Title: APZ42_024008 – Glucosamine-6-phosphate isomerase, Daphnia magna

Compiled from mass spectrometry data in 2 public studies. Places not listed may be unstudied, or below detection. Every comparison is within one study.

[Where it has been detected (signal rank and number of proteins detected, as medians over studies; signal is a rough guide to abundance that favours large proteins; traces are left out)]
• whole body: #150 of 4400 (1 study)
• gut: #340 of 5000 (1 study)
• whole organism: #390 of 2300 (1 study)